Title: MGAL_10B092201A (Formyltetrahydrofolate dehydrogenase) in Mytilus galloprovincialis [A0A8B6EX80]

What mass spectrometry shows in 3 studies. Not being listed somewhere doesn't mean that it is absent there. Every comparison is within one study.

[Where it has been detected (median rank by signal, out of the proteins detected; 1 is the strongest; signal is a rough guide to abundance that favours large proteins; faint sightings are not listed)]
- oocytes — rank 570 of 2700 (1 study)
- gill — rank 740 of 3600 (1 study)
- hemocytes — rank 620 of 1100 (1 study)